# St3gal2 (CMP-N-acetylneuraminate-beta-galactosamide-alpha-2,3-sialyltransferase 2) in Rattus norvegicus

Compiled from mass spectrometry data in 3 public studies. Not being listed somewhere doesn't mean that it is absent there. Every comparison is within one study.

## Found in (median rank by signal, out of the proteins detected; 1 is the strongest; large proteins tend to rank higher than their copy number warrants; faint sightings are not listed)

* cardiomyocytes | no. 2700 of 4000 (1 study)
* INS-1E cells | no. 6500 of 10000 (1 study)

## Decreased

* 1 day of differentiation vs undifferentiated myoblasts [membrane-enriched fraction of rat L6 myoblast cell line differentiated into myotubes]: 1.3× (n=3)
* 3 days of differentiation vs undifferentiated myoblasts [membrane-enriched fraction of rat L6 myoblast cell line differentiated into myotubes]: 2× (n=3)
* 7-day myotubes vs undifferentiated myoblasts [membrane-enriched fraction of rat L6 myoblast cell line differentiated into myotubes]: 3× (n=3)